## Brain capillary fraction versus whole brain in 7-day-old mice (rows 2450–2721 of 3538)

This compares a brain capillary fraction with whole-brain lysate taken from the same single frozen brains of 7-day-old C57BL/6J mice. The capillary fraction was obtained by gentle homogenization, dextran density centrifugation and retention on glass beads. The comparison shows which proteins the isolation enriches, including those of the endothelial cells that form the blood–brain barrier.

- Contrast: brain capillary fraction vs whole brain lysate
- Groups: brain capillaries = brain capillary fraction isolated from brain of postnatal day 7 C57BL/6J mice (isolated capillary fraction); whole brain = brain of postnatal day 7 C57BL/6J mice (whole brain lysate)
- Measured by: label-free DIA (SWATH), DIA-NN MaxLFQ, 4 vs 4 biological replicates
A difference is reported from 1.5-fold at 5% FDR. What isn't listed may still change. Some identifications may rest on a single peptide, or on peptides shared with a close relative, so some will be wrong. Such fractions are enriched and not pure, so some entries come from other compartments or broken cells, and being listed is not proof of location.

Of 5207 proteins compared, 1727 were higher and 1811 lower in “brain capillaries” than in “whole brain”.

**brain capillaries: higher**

| gene | description | fold | replicates agreeing | q |
| --- | --- | --- | --- | --- |
| Swap70 | Switch-associated protein 70 | 2.1x | 4/4 | 0.0009 |
| Dpm1 | Dolichol-phosphate mannosyltransferase subunit 1 | 2.1x | 4/4 | 7e-06 |
| Ints3 | Integrator complex subunit 3 | 2.1x | 4/4 | 0.0006 |
| Utp11 | Probable U3 small nucleolar RNA-associated protein 11 | 2.1x | 4/4 | 0.02 |
| Rbbp4/Rbbp7 | Histone-binding protein RBBP4 | 2.1x | 4/4 | 3e-05 |
| Mix23 | Protein MIX23 | 2.1x | 4/4 | 0.0003 |
| Rbm14 | RNA-binding protein 14 | 2.1x | 4/4 | 4e-05 |
| Ctc1 | CST complex subunit CTC1 | 2.1x | 4/4 | 0.001 |
| Znf800 | Zinc finger protein 800 | 2.1x | 4/4 | 0.02 |
| Srsf9 | Serine/arginine-rich splicing factor 9 | 2.1x | 4/4 | 6e-06 |
| Thoc5 | THO complex subunit 5 homolog | 2.1x | 4/4 | 0.0001 |
| Ly6e | Lymphocyte antigen 6E | 2.1x | 4/4 | 9e-06 |
| Ss18l1 | Calcium-responsive transactivator | 2.1x | 4/4 | 0.006 |
| Wdr18 | WD repeat-containing protein 18 | 2.1x | 4/4 | 0.0002 |
| Rbms3/Rbms1 | RNA-binding motif, single-stranded-interacting protein 3 | 2.1x | 4/4 | 0.004 |
| Memo1 | Protein MEMO1 | 2.1x | 4/4 | 0.001 |
| Sgpl1 | Sphingosine-1-phosphate lyase 1 | 2.1x | 4/4 | 4e-06 |
| Nip7 | 60S ribosome subunit biogenesis protein NIP7 homolog | 2.1x | 4/4 | 0.0002 |
| Acsl5 | Long-chain-fatty-acid--CoA ligase 5 | 2.1x | 4/4 | 4e-06 |
| Ehhadh | Peroxisomal bifunctional enzyme | 2.1x | 4/4 | 0.01 |
| Steep1 | STING ER exit protein | 2.1x | 4/4 | 0.003 |
| Use1 | Vesicle transport protein USE1 | 2.1x | 4/4 | 0.02 |
| Arsa | Arylsulfatase A | 2.1x | 4/4 | 0.008 |
| Imp4 | U3 small nucleolar ribonucleoprotein protein IMP4 | 2.1x | 4/4 | 0.002 |
| Smim11 | Small integral membrane protein 11 | 2.1x | 4/4 | 0.03 |
| Polr2i | DNA-directed RNA polymerase II subunit RPB9 | 2.1x | 4/4 | 2e-05 |
| Smc3 | Structural maintenance of chromosomes protein 3 | 2.1x | 4/4 | 0.0002 |
| Sec13 | Protein SEC13 homolog | 2.1x | 4/4 | 3e-05 |
| Mecp2 | Methyl-CpG-binding protein 2 | 2.1x | 4/4 | 2e-05 |
| Rbmxl1 | RNA binding motif protein, X-linked-like-1 | 2.1x | 4/4 | 5e-07 |
| Lrrc59 | Leucine-rich repeat-containing protein 59 | 2.1x | 4/4 | 1e-07 |
| Usp39 | Ubiquitin carboxyl-terminal hydrolase 39 | 2.1x | 4/4 | 1e-05 |
| Bop1 | Ribosome biogenesis protein BOP1 | 2.1x | 4/4 | 0.0001 |
| Eny2 | Transcription and mRNA export factor ENY2 | 2.1x | 4/4 | 0.002 |
| Smarcd1/Smarcd3 | SWI/SNF-related matrix-associated actin-dependent regulator of chromatin subfamily D member 1 | 2.1x | 4/4 | 1e-05 |
| Gpc6 | Glypican-6 | 2.1x | 4/4 | 8e-05 |
| Ebpl | Emopamil-binding protein-like | 2.1x | 4/4 | 0.009 |
| Nifk | MKI67 FHA domain-interacting nucleolar phosphoprotein | 2.1x | 4/4 | 0.002 |
| Fndc3a | Fibronectin type-III domain-containing protein 3A | 2.1x | 4/4 | 8e-05 |
| Gbf1 | Golgi-specific brefeldin A-resistance guanine nucleotide exchange factor 1 | 2.1x | 4/4 | 4e-05 |
| Rbm15b | Putative RNA-binding protein 15B | 2.1x | 4/4 | 0.0002 |
| Lemd3 | Inner nuclear membrane protein Man1 | 2.1x | 4/4 | 0.0001 |
| Stoml2 | Stomatin-like protein 2, mitochondrial | 2.1x | 4/4 | 1e-06 |
| Ddx47 | Probable ATP-dependent RNA helicase DDX47 | 2.1x | 4/4 | 0.008 |
| Nop58 | Nucleolar protein 58 | 2.1x | 4/4 | 1e-06 |
| Apoh | Beta-2-glycoprotein 1 | 2.1x | 4/4 | 0.002 |
| Ylpm1 | YLP motif-containing protein 1 | 2.1x | 4/4 | 0.0003 |
| Pdia3 | Protein disulfide-isomerase A3 | 2.1x | 4/4 | 5e-06 |
| Nvl | Nuclear valosin-containing protein-like | 2.1x | 4/4 | 0.02 |
| Ddx5 | Probable ATP-dependent RNA helicase DDX5 | 2x | 4/4 | 2e-06 |
| Tmem245 | Transmembrane protein 245 | 2x | 4/4 | 0.0001 |
| Piezo1 | Piezo-type mechanosensitive ion channel component 1 | 2x | 4/4 | 0.01 |
| Tmco1 | Calcium load-activated calcium channel | 2x | 4/4 | 2e-06 |
| Abhd6 | Monoacylglycerol lipase ABHD6 | 2x | 4/4 | 2e-05 |
| Edem3 | ER degradation-enhancing alpha-mannosidase-like protein 3 | 2x | 2/2 | 0.02 |
| Supt4h1a/Supt4h1b | Transcription elongation factor SPT4-A | 2x | 4/4 | 4e-05 |
| Epb41l2 | Band 4.1-like protein 2 | 2x | 4/4 | 6e-06 |
| Hnrnpm | Heterogeneous nuclear ribonucleoprotein M | 2x | 4/4 | 2e-06 |
| Pitrm1 | Presequence protease, mitochondrial | 2x | 4/4 | 7e-06 |
| Acox3 | Peroxisomal acyl-coenzyme A oxidase 3 | 2x | 4/4 | 5e-05 |
| Tmem260 | Protein O-mannosyl-transferase TMEM260 | 2x | 4/4 | 0.01 |
| Trabd | TraB domain-containing protein | 2x | 4/4 | 0.01 |
| Frg1 | Protein FRG1 | 2x | 4/4 | 0.05 |
| Rpl10a | Large ribosomal subunit protein uL1 | 2x | 4/4 | 2e-07 |
| Nfyb | Nuclear transcription factor Y subunit beta | 2x | 4/4 | 0.004 |
| Fubp3 | Far upstream element (FUSE)-binding protein 3 | 2x | 4/4 | 5e-05 |
| Prpf4 | U4/U6 small nuclear ribonucleoprotein Prp4 | 2x | 4/4 | 9e-06 |
| Hsd17b12 | Very-long-chain 3-oxoacyl-CoA reductase | 2x | 4/4 | 3e-07 |
| Cdkn2aip | CDKN2A-interacting protein | 2x | 4/4 | 0.003 |
| Fam8a1 | Family with sequence similarity 8, member A1 | 2x | 4/4 | 0.001 |
| Med23 | Mediator of RNA polymerase II transcription subunit 23 | 2x | 4/4 | 0.001 |
| Kpna2 | Importin subunit alpha-1 | 2x | 4/4 | 0.03 |
| Prpf38b | Pre-mRNA-splicing factor 38B | 2x | 4/4 | 0.004 |
| Lrrc8c | Volume-regulated anion channel subunit LRRC8C | 2x | 4/4 | 9e-05 |
| Ehd4 | EH domain-containing protein 4 | 2x | 4/4 | 0.0005 |
| Maob | Amine oxidase [flavin-containing] B | 2x | 4/4 | 7e-06 |
| Abcb10 | ATP-binding cassette sub-family B member 10, mitochondrial | 2x | 4/4 | 0.001 |
| Prpf3 | U4/U6 small nuclear ribonucleoprotein Prp3 | 2x | 4/4 | 5e-05 |
| Cherp | Calcium homeostasis endoplasmic reticulum protein | 2x | 4/4 | 2e-05 |
| Erlin2 | Erlin-2 | 2x | 4/4 | 4e-07 |
| Utp6 | U3 small nucleolar RNA-associated protein 6 homolog | 2x | 4/4 | 0.003 |
| Gosr2 | Golgi SNAP receptor complex member 2 | 2x | 4/4 | 0.003 |
| Ccdc90b | Coiled-coil domain-containing protein 90B, mitochondrial | 2x | 4/4 | 0.003 |
| Sdf4 | 45 kDa calcium-binding protein | 2x | 4/4 | 0.009 |
| Hspa5 | Endoplasmic reticulum chaperone BiP | 2x | 4/4 | 4e-07 |
| Aifm1 | Apoptosis-inducing factor 1, mitochondrial | 2x | 4/4 | 8e-07 |
| Polr2c | DNA-directed RNA polymerase II subunit RPB3 | 2x | 4/4 | 5e-05 |
| Acsf2 | Medium-chain acyl-CoA ligase ACSF2, mitochondrial | 2x | 4/4 | 9e-06 |
| Fitm2 | Acyl-coenzyme A diphosphatase FITM2 | 2x | 4/4 | 0.02 |
| Snu13 | NHP2-like protein 1 | 2x | 4/4 | 2e-07 |
| Sfxn2 | Sideroflexin-2 | 2x | 4/4 | 0.02 |
| Snrpa | U1 small nuclear ribonucleoprotein A | 2x | 4/4 | 1e-06 |
| Men1 | Menin | 2x | 4/4 | 0.0007 |
| Hexa | Beta-hexosaminidase subunit alpha | 2x | 4/4 | 2e-05 |
| Magoh/Magohb | Protein mago nashi homolog | 2x | 4/4 | 3e-06 |
| Dhrs4 | Dehydrogenase/reductase SDR family member 4 | 2x | 4/4 | 8e-06 |
| Gatad2b | Transcriptional repressor p66-beta | 2x | 4/4 | 0.007 |
| Srsf2 | Serine/arginine-rich splicing factor 2 | 2x | 4/4 | 8e-07 |
| Slc39a7 | Zinc transporter SLC39A7 | 2x | 4/4 | 0.0001 |
| Mpped1 | Metallophosphoesterase domain-containing protein 1 | 2x | 4/4 | 0.0008 |
| Kdm1a | Lysine-specific histone demethylase 1A | 2x | 4/4 | 0.0007 |
| Golga2 | Golgin subfamily A member 2 | 2x | 4/4 | 0.001 |
| Ruvbl2 | RuvB-like 2 | 2x | 4/4 | 3e-06 |
| Abhd16a | Phosphatidylserine lipase ABHD16A | 2x | 4/4 | 7e-06 |
| Rpl27 | Large ribosomal subunit protein eL27 | 2x | 4/4 | 2e-06 |
| Zeb2 | Zinc finger E-box-binding homeobox 2 | 2x | 4/4 | 0.03 |
| Rbm22 | Pre-mRNA-splicing factor RBM22 | 2x | 4/4 | 0.0001 |
| Urb1 | Nucleolar pre-ribosomal-associated protein 1 | 2x | 4/4 | 0.02 |
| Aup1 | Lipid droplet-regulating VLDL assembly factor AUP1 | 2x | 4/4 | 0.0009 |
| Hdac2 | Histone deacetylase 2 | 2x | 4/4 | 0.0004 |
| Hnrnpf | Heterogeneous nuclear ribonucleoprotein F | 1.9x | 4/4 | 2e-05 |
| Hint2 | Adenosine 5'-monophosphoramidase HINT2 | 1.9x | 4/4 | 2e-05 |
| Rpl18 | Large ribosomal subunit protein eL18 | 1.9x | 4/4 | 1e-07 |
| Creg1 | Protein CREG1 | 1.9x | 4/4 | 0.004 |
| Srpra | Signal recognition particle receptor subunit alpha | 1.9x | 4/4 | 1e-05 |
| Med24 | Mediator of RNA polymerase II transcription subunit 24 | 1.9x | 4/4 | 0.02 |
| Srsf1 | Serine/arginine-rich splicing factor 1 | 1.9x | 4/4 | 1e-07 |
| Wdr54 | WD repeat-containing protein 54 | 1.9x | 3/3 | 0.0006 |
| Smad1/Smad5 | Mothers against decapentaplegic homolog 1 | 1.9x | 4/4 | 0.02 |
| Dnajb12 | DnaJ homolog subfamily B member 12 | 1.9x | 4/4 | 0.002 |
| Clint1 | Clathrin interactor 1 | 1.9x | 4/4 | 0.0001 |
| Dnajc3 | DnaJ homolog subfamily C member 3 | 1.9x | 4/4 | 8e-05 |
| Srsf10 | Serine/arginine-rich splicing factor 10 | 1.9x | 4/4 | 9e-07 |
| Pogz | Pogo transposable element with ZNF domain | 1.9x | 4/4 | 0.005 |
| Pet117 | Protein PET117 homolog, mitochondrial | 1.9x | 4/4 | 0.02 |
| Nlrx1 | NLR family member X1 | 1.9x | 4/4 | 0.005 |
| Nbas | Neuroblastoma-amplified sequence | 1.9x | 4/4 | 0.0003 |
| Slc25a40 | Mitochondrial glutathione transporter SLC25A40 | 1.9x | 4/4 | 0.0006 |
| Exosc6 | Exosome complex component MTR3 | 1.9x | 4/4 | 0.002 |
| Pfkfb2 | 6-phosphofructo-2-kinase/fructose-2,6-bisphosphatase 2 | 1.9x | 4/4 | 0.002 |
| Edc4 | Enhancer of mRNA-decapping protein 4 | 1.9x | 4/4 | 7e-05 |
| Suox | Sulfite oxidase, mitochondrial | 1.9x | 4/4 | 0.0001 |
| Ints1 | Integrator complex subunit 1 | 1.9x | 4/4 | 0.01 |
| Fnbp1l | Formin-binding protein 1-like | 1.9x | 4/4 | 2e-05 |
| Tmem231 | Transmembrane protein 231 | 1.9x | 4/4 | 0.03 |
| Rpl27a | Large ribosomal subunit protein uL15 | 1.9x | 4/4 | 3e-07 |

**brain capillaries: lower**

| symbol | protein | fold | replicates agreeing | q |
| --- | --- | --- | --- | --- |
| Plcl2 | Inactive phospholipase C-like protein 2 | 2.4x | 2/2 | 0.0003 |
| Gna11/Gnaq | Guanine nucleotide-binding protein subunit alpha-11 | 2.4x | 4/4 | 3e-07 |
| Dip2c | Disco-interacting protein 2 homolog C | 2.4x | 4/4 | 0.0002 |
| Zc3h7b | Zinc finger CCCH type-containing 7B | 2.4x | 4/4 | 0.0004 |
| Cd47 | Leukocyte surface antigen CD47 | 2.4x | 4/4 | 6e-07 |
| Fbxo22 | F-box only protein 22 | 2.4x | 4/4 | 1e-05 |
| Psmd5 | 26S proteasome non-ATPase regulatory subunit 5 | 2.4x | 4/4 | 2e-05 |
| Maged2 | MAGE family member D2 | 2.4x | 4/4 | 7e-06 |
| Nherf1 | Na(+)/H(+) exchange regulatory cofactor NHE-RF1 | 2.4x | 4/4 | 0.0003 |
| Atp1a3/Atp1a2/Atp1a1 | Sodium/potassium-transporting ATPase subunit alpha-3 | 2.4x | 4/4 | 2e-07 |
| Macrod2 | ADP-ribose glycohydrolase MACROD2 | 2.4x | 2/2 | 0.007 |
| Dok4 | Docking protein 4 | 2.3x | 3/3 | 0.005 |
| Nif3l1 | NIF3-like protein 1 | 2.3x | 4/4 | 4e-06 |
| Nenf | Neudesin | 2.3x | 4/4 | 4e-06 |
| Ttyh3 | Protein tweety homolog 3 | 2.3x | 4/4 | 0.002 |
| Cc2d2b | Coiled-coil and C2 domain-containing 2B | 2.3x | 2/2 | 0.0004 |
| Cntn2 | Contactin-2 | 2.3x | 2/2 | 0.007 |
| Tpbg | Trophoblast glycoprotein | 2.3x | 4/4 | 0.0007 |
| Snap47 | Synaptosomal-associated protein 47 | 2.3x | 4/4 | 5e-06 |
| Tst | Thiosulfate sulfurtransferase | 2.3x | 4/4 | 0.0005 |
| Ccdc22 | Coiled-coil domain-containing protein 22 | 2.3x | 4/4 | 0.0006 |
| Spag9/Mapk8ip3 | C-Jun-amino-terminal kinase-interacting protein 4 | 2.3x | 4/4 | 1e-05 |
| Dync1h1 | Cytoplasmic dynein 1 heavy chain 1 | 2.3x | 4/4 | 3e-07 |
| Arhgap39 | Rho GTPase-activating protein 39 | 2.3x | 3/3 | 0.007 |
| Unc13a | Protein unc-13 homolog A | 2.3x | 2/2 | 0.001 |
| RtcA | RNA 3'-terminal phosphate cyclase | 2.3x | 4/4 | 3e-05 |
| Exd2 | Exonuclease 3'-5' domain-containing protein 2 | 2.3x | 2/2 | 0.04 |
| Metap1 | Methionine aminopeptidase 1 | 2.3x | 4/4 | 0.007 |
| Rad23a/Rad23b | UV excision repair protein RAD23 homolog A | 2.3x | 4/4 | 0.0004 |
| Dnajb1 | DnaJ homolog subfamily B member 1 | 2.3x | 3/3 | 0.0001 |
| Pld3 | 5'-3' exonuclease PLD3 | 2.3x | 4/4 | 7e-07 |
| Rmc1 | Regulator of MON1-CCZ1 complex | 2.3x | 2/2 | 0.01 |
| Nf1 | Neurofibromin | 2.3x | 4/4 | 8e-06 |
| Tpd52l2 | Tumor protein D54 | 2.3x | 4/4 | 3e-05 |
| Sfxn5 | Sideroflexin-5 | 2.3x | 4/4 | 1e-05 |
| Actr10 | Actin-related protein 10 | 2.3x | 4/4 | 7e-06 |
| Eif3j1/Eif3j2 | Eukaryotic translation initiation factor 3 subunit J-A | 2.3x | 4/4 | 7e-06 |
| Flot1 | Flotillin-1 | 2.3x | 4/4 | 1e-06 |
| Vps33a | Vacuolar protein sorting-associated protein 33A | 2.3x | 4/4 | 0.0008 |
| Tars3 | Threonine--tRNA ligase 2, cytoplasmic | 2.3x | 3/3 | 0.005 |
| Uso1 | General vesicular transport factor p115 | 2.3x | 4/4 | 1e-05 |
| Eipr1 | EARP and GARP complex-interacting protein 1 | 2.3x | 4/4 | 1e-05 |
| Tpgs1 | Tubulin polyglutamylase complex subunit 1 | 2.3x | 3/3 | 0.006 |
| Pa2g4 | Proliferation-associated protein 2G4 | 2.3x | 4/4 | 3e-07 |
| Farsb | Phenylalanine--tRNA ligase beta subunit | 2.3x | 4/4 | 2e-06 |
| Exoc3 | Exocyst complex component 3 | 2.3x | 4/4 | 2e-05 |
| Slc9a6 | Sodium/hydrogen exchanger 6 | 2.3x | 4/4 | 8e-06 |
| Itfg1 | T-cell immunomodulatory protein | 2.3x | 4/4 | 1e-05 |
| Celf4 | CUGBP Elav-like family member 4 | 2.3x | 4/4 | 2e-05 |
| Clip2 | CAP-Gly domain-containing linker protein 2 | 2.3x | 4/4 | 2e-07 |
| Snap29 | Synaptosomal-associated protein 29 | 2.3x | 4/4 | 4e-05 |
| Cnot7 | CCR4-NOT transcription complex subunit 7 | 2.3x | 3/3 | 0.02 |
| Sugp2 | SURP and G-patch domain-containing protein 2 | 2.3x | 4/4 | 0.0003 |
| Brinp1 | BMP/retinoic acid-inducible neural-specific protein 1 | 2.3x | 2/2 | 0.01 |
| Eif2b5 | Translation initiation factor eIF2B subunit epsilon | 2.3x | 3/3 | 0.002 |
| Kif5a/Kif5b | Kinesin heavy chain isoform 5A | 2.3x | 3/3 | 0.02 |
| Arpc5 | Actin-related protein 2/3 complex subunit 5 | 2.3x | 4/4 | 2e-07 |
| Rab12 | Ras-related protein Rab-12 | 2.3x | 4/4 | 1e-06 |
| Has1 | Hyaluronan synthase 1 | 2.3x | 4/4 | 2e-06 |
| Pcbp4 | Poly(rC)-binding protein 4 | 2.3x | 2/2 | 0.009 |
| Pde2a | cGMP-dependent 3',5'-cyclic phosphodiesterase | 2.3x | 4/4 | 1e-06 |
| Lnpk | Endoplasmic reticulum junction formation protein lunapark | 2.3x | 4/4 | 0.0001 |
| Gfpt1 | Glutamine--fructose-6-phosphate aminotransferase [isomerizing] 1 | 2.3x | 3/3 | 0.01 |
| Dnajc6 | Auxilin | 2.3x | 4/4 | 3e-06 |
| Tmem230 | Transmembrane protein 230 | 2.3x | 4/4 | 0.0009 |
| Psmc5 | 26S proteasome regulatory subunit 8 | 2.3x | 4/4 | 4e-06 |
| Arl15 | ADP-ribosylation factor-like protein 15 | 2.3x | 4/4 | 0.0002 |
| Clstn3 | Calsyntenin-3 | 2.3x | 3/3 | 0.01 |
| Jpt1 | Jupiter microtubule associated homolog 1 | 2.2x | 4/4 | 0.0007 |
| Cirbp | Cold-inducible RNA-binding protein | 2.2x | 4/4 | 8e-07 |
| Farsa | Phenylalanine--tRNA ligase alpha subunit | 2.2x | 4/4 | 9e-06 |
| Tppp3 | Tubulin polymerization-promoting protein family member 3 | 2.2x | 4/4 | 0.0002 |
| Prpsap1 | Phosphoribosyl pyrophosphate synthase-associated protein 1 | 2.2x | 4/4 | 0.0002 |
| Nav1 | Neuron navigator 1 | 2.2x | 4/4 | 0.002 |
| Dusp3 | Dual specificity protein phosphatase 3 | 2.2x | 4/4 | 0.0008 |
| Nap1l1 | Nucleosome assembly protein 1-like 1 | 2.2x | 4/4 | 2e-07 |
| Pitpna | Phosphatidylinositol transfer protein alpha isoform | 2.2x | 4/4 | 0.005 |
| Prkaa2 | 5'-AMP-activated protein kinase catalytic subunit alpha-2 | 2.2x | 3/3 | 0.009 |
| Cyp46a1 | Cholesterol 24-hydroxylase | 2.2x | 3/3 | 0.0003 |
| Nln | Neurolysin, mitochondrial | 2.2x | 4/4 | 7e-06 |
| Erc1 | ELKS/Rab6-interacting/CAST family member 1 | 2.2x | 4/4 | 5e-05 |
| Selenoi | Ethanolaminephosphotransferase 1 | 2.2x | 4/4 | 0.02 |
| Kpnb1 | Importin subunit beta-1 | 2.2x | 4/4 | 3e-06 |
| Kctd12 | BTB/POZ domain-containing protein KCTD12 | 2.2x | 4/4 | 4e-07 |
| Rad23b | UV excision repair protein RAD23 homolog B | 2.2x | 4/4 | 2e-06 |
| Ptp4a2/Ptp4a1 | Protein tyrosine phosphatase type IVA 2 | 2.2x | 2/2 | 0.0005 |
| Rida | 2-iminobutanoate/2-iminopropanoate deaminase | 2.2x | 4/4 | 0.0001 |
| Ehd3/Ehd1 | EH domain-containing protein 3 | 2.2x | 4/4 | 4e-05 |
| Smdt1 | Essential MCU regulator, mitochondrial | 2.2x | 4/4 | 0.0007 |
| Syncrip | Heterogeneous nuclear ribonucleoprotein Q | 2.2x | 4/4 | 2e-07 |
| Cstb | Cystatin-B | 2.2x | 4/4 | 8e-05 |
| Eml1 | Echinoderm microtubule-associated protein-like 1 | 2.2x | 4/4 | 0.001 |
| Nt5c2 | Cytosolic purine 5'-nucleotidase | 2.2x | 3/3 | 0.005 |
| Gucy1b1 | Guanylate cyclase soluble subunit beta-1 | 2.2x | 4/4 | 2e-05 |
| Map1s | Microtubule-associated protein 1S | 2.2x | 4/4 | 4e-06 |
| Vps13a | Intermembrane lipid transfer protein VPS13A | 2.2x | 4/4 | 0.002 |
| Prkra | Interferon-inducible double-stranded RNA-dependent protein kinase activator A | 2.2x | 4/4 | 7e-06 |
| Get4 | Golgi to ER traffic protein 4 homolog | 2.2x | 4/4 | 0.02 |
| Mob4 | MOB-like protein phocein | 2.2x | 4/4 | 7e-05 |
| Rasgrp2 | RAS guanyl-releasing protein 2 | 2.2x | 4/4 | 8e-05 |
| Ehbp1 | EH domain-binding protein 1 | 2.2x | 3/3 | 0.005 |
| Rab7a | Ras-related protein Rab-7a | 2.2x | 4/4 | 7e-08 |
| Vangl2 | Vang-like protein 2 | 2.2x | 4/4 | 0.0002 |
| Slc6a9 | Sodium- and chloride-dependent glycine transporter 1 | 2.2x | 4/4 | 2e-05 |
| Eif2a | Eukaryotic translation initiation factor 2A | 2.2x | 4/4 | 0.0003 |
| Ano8 | Anoctamin-8 | 2.2x | 3/3 | 0.004 |
| Dst/Macf1 | Dystonin | 2.2x | 4/4 | 0.0002 |
| Vps4a | Vacuolar protein sorting-associated protein 4A | 2.2x | 4/4 | 0.0004 |
| Arpc3 | Actin-related protein 2/3 complex subunit 3 | 2.2x | 4/4 | 1e-07 |
| Aarsd1 | Alanyl-tRNA editing protein Aarsd1 | 2.2x | 3/3 | 7e-05 |
| Elavl1 | ELAV-like protein 1 | 2.2x | 4/4 | 2e-06 |
| Tpd52 | Tumor protein D52 | 2.2x | 4/4 | 0.0003 |
| Vamp2 | Vesicle-associated membrane protein 2 | 2.2x | 4/4 | 1e-05 |
| Gapvd1 | GTPase-activating protein and VPS9 domain-containing protein 1 | 2.2x | 4/4 | 0.002 |
| Tbc1d17 | TBC1 domain family member 17 | 2.2x | 3/3 | 0.001 |
| Psmd9 | 26S proteasome non-ATPase regulatory subunit 9 | 2.2x | 4/4 | 0.0008 |
| Dctn4 | Dynactin subunit 4 | 2.2x | 4/4 | 1e-05 |
| Ctif | CBP80/20-dependent translation initiation factor | 2.2x | 2/2 | 0.02 |
| Slc4a7 | Sodium bicarbonate cotransporter 3 | 2.2x | 3/3 | 0.002 |
| Anks1a | Ankyrin repeat and SAM domain-containing protein 1A | 2.1x | 4/4 | 0.0004 |
| Bace1 | Beta-secretase 1 | 2.1x | 2/2 | 0.0004 |
| Aspscr1 | Tether containing UBX domain for GLUT4 | 2.1x | 3/3 | 0.001 |
| Arpc2 | Actin-related protein 2/3 complex subunit 2 | 2.1x | 4/4 | 1e-07 |
| Abhd11 | sn-1-specific diacylglycerol lipase ABHD11 | 2.1x | 4/4 | 0.001 |
| Ube3c | Ubiquitin-protein ligase E3C | 2.1x | 4/4 | 0.001 |
| Msi2 | RNA-binding protein Musashi homolog 2 | 2.1x | 4/4 | 0.0003 |
| Camsap2 | Calmodulin-regulated spectrin-associated protein 2 | 2.1x | 4/4 | 0.006 |
| Agtpbp1 | Cytosolic carboxypeptidase 1 | 2.1x | 4/4 | 0.0004 |
| Arl8a | ADP-ribosylation factor-like protein 8A | 2.1x | 4/4 | 1e-06 |
| Commd7 | COMM domain-containing protein 7 | 2.1x | 4/4 | 0.001 |
| Lta4h | Leukotriene A-4 hydrolase | 2.1x | 4/4 | 0.001 |
| Sema7a | Semaphorin-7A | 2.1x | 4/4 | 4e-05 |
| Rasgrf2 | Ras-specific guanine nucleotide-releasing factor 2 | 2.1x | 3/3 | 0.01 |
| Cep170 | Centrosomal protein of 170 kDa | 2.1x | 4/4 | 0.0003 |
| Metap2 | Methionine aminopeptidase 2 | 2.1x | 4/4 | 0.0002 |
| Kpna3 | Importin subunit alpha-4 | 2.1x | 4/4 | 2e-05 |